**Candida albicans orf19.14172 Oxysterol-binding protein**

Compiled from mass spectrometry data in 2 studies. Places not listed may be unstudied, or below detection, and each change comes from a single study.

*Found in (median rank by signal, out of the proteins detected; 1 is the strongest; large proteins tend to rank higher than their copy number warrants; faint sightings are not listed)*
* cultured cells [no. 810 of 3300 (1 study)]
* bone marrow-derived macrophages (Mus musculus with Candida albicans) [no. 3300 of 9300 (1 study)]

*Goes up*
* Lee medium vs YNB minimal medium — Candida albicans SC5314 cells — 1.7-fold (n=4)